## ACAT2 (Acetyl-CoA acetyltransferase 2), Canis lupus

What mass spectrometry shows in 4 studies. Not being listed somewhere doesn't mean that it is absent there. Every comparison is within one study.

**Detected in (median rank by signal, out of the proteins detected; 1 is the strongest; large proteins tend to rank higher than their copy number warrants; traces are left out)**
- endothelial colony-forming cells — #1800 of 7200 (1 study)
- mammary tumor — #1200 of 2000 (1 study)

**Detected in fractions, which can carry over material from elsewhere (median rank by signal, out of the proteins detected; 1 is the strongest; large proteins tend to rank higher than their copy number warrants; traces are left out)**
- distal colon, mucus — #780 of 3600 (1 study)

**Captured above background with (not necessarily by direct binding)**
- streptavidin pull-downs of APEX2 proximity-labelled proteins from MDCK-II cells | Pals1-APEX2-EGFP with H2O2 (0 min) vs no-peroxide control | quantified only in Pals1 0 min (n=3)